== Drosophila melanogaster Dmel\CG46459 (Mitochondrial nucleoid factor 1) ==

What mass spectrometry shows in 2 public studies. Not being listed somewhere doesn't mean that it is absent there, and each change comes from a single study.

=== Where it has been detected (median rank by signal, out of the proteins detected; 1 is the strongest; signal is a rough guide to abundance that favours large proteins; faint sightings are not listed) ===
- flight muscle; #1100 of 2200 (1 study)
- prepupa; #2800 of 6900 (1 study)
- larva; #3500 of 5000 (1 study)